# Rapamycin versus DMSO in wild-type Saccharomyces cerevisiae grown in YPAD: metabolite changes

Wild-type budding yeast in YPAD medium were treated with rapamycin or with DMSO solvent. Rapamycin inhibits TORC1, which mimics nutrient starvation, induces autophagy and reshapes amino acid metabolism. In this study it also induces mitochondrial-derived compartments. Whole-cell metabolites were measured by GC-MS.

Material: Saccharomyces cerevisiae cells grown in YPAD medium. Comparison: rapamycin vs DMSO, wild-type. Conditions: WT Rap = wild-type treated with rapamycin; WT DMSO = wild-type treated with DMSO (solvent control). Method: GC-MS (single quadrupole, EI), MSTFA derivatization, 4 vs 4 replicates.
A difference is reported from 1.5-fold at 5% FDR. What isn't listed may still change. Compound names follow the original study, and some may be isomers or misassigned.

Of 112 compounds compared, 26 were higher and 12 lower in “WT Rap” than in “WT DMSO”.

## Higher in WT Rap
  Inosine | 19×, 4/4 agree, q=4e-09
  Asparagine | 10×, 4/4 agree, q=2e-07
  cis-Aconitic acid | 9.8×, 4/4 agree, q=3e-05
  Ornithine | 8.5×, 4/4 agree, q=8e-07
  Citric acid | 8×, 4/4 agree, q=1e-08
  Isocitric acid | 6.8×, 4/4 agree, q=4e-08
  Pyroglutamic acid | 6.6×, 4/4 agree, q=4e-08
  Hypoxanthine | 4.9×, 4/4 agree, q=1e-07
  Putrescine | 3.3×, 4/4 agree, q=3e-05
  Alanine | 3.2×, 4/4 agree, q=1e-07
  Tyrosine | 3×, 4/4 agree, q=4e-07
  Adipic acid | 2.8×, 4/4 agree, q=8e-06
  Methionine | 2.7×, 4/4 agree, q=3e-05
  Adenine | 2.2×, 4/4 agree, q=4e-05
  Pyruvic acid | 2.1×, 4/4 agree, q=2e-05
  Aspartic acid | 2.1×, 4/4 agree, q=6e-06
  Isoleucine | 2×, 4/4 agree, q=2e-05
  N-Acetyllysine | 1.9×, 4/4 agree, q=0.0002
  Fructose 6-phosphate | 1.9×, 4/4 agree, q=0.03
  1,6-Anhydroglucose | 1.9×, 4/4 agree, q=0.003
  Galactose | 1.9×, 4/4 agree, q=4e-05
  Proline | 1.8×, 4/4 agree, q=3e-05
  Leucine | 1.6×, 4/4 agree, q=0.0002
  Valine | 1.6×, 4/4 agree, q=8e-05
  Ribitol | 1.5×, 4/4 agree, q=0.006
  Oleic acid | 1.5×, 4/4 agree, q=0.04

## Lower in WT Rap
  Succinic acid | 10×, 4/4 agree, q=4e-09
  Urea | 9.9×, 4/4 agree, q=4e-07
  Serine | 6.4×, 4/4 agree, q=4e-08
  2-Hydroxyglutaric acid | 2.9×, 4/4 agree, q=1e-05
  Glycine | 2.8×, 4/4 agree, q=2e-05
  Ribose 5-phosphate | 2.3×, 4/4 agree, q=0.01
  Malic acid | 2×, 4/4 agree, q=4e-05
  Fumaric acid | 2×, 4/4 agree, q=0.0002
  Threonine | 1.8×, 4/4 agree, q=4e-05
  Threonic acid | 1.6×, 4/4 agree, q=0.03
  AMP | 1.6×, 4/4 agree, q=0.001
  Lauric acid | 1.5×, 4/4 agree, q=0.002

The early TCA-cycle intermediates citrate, isocitrate and cis-aconitate rise, while succinate, fumarate and malate fall. Inosine and hypoxanthine increase, as do several amino acids including asparagine, ornithine and alanine. Serine and glycine drop.